**Caenorhabditis elegans hmr-1, Cadherin-related hmr-1**

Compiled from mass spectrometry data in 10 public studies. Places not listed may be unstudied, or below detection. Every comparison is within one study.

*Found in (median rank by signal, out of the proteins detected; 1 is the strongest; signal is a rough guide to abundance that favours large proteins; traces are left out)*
- whole organism	#2400 of 5100 (3 studies, 420 to 3100)
- whole body	#2800 of 5100 (3 studies, 1300 to 3400)
- whole animal	#3000 of 6000 (1 study)
- young adult	#3100 of 5200 (2 studies, 3000 to 3300)
- L4 larva	#3600 of 6000 (1 study)

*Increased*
- day 6 vs day 0, wild type — insoluble protein aggregates from Caenorhabditis elegans — 1.7-fold (n=3)
- ufd-3 mutant vs wild type — whole Caenorhabditis elegans worms — 1.9-fold (n=3)
- day 5 vs day 1 of adulthood, wild type — whole adult C. elegans worms — 1.6-fold (n=4)
- day 15 vs day 1 of adulthood, wild type — whole adult C. elegans worms — 1.8-fold (n=4)
- adult day 12 vs adult day 2, both control RNAi — whole adult Caenorhabditis elegans worms fed E. coli HT115 — 1.7-fold (n=5)

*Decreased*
- rpn-6 RNAi vs empty vector RNAi — whole day 5 adult Caenorhabditis elegans worms — 2.4-fold (n=3)
- cisplatin (300 ug/ml, 6 h) vs untreated — 1-day-old adult Caenorhabditis elegans wild-type worms — 1.5-fold (n=4)